# Fcrl2 – Fc receptor like 2, Mus musculus [Q9EQY5]

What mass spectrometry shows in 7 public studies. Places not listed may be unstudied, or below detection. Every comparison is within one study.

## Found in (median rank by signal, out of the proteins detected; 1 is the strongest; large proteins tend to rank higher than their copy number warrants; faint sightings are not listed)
- microglia | no. 1300 of 5200 (3 studies, 1200 to 1800)
- preosteoclasts | no. 2800 of 5600 (1 study)
- subcutaneous white adipose tissue | no. 4200 of 6100 (1 study)

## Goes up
- bleomycin-induced fibrosis at day 28 vs healthy day 0 — lung tissue of mice — 2.8× (n=4)

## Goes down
- LPS (48 h) vs untreated, wild type — bone marrow-derived macrophages from mice — 6.5× (n=3)
- RANKL vs no RANKL, both with M-CSF and arginine — preosteoclasts derived from mouse bone marrow cells cultured with M-CSF — 9× (n=4)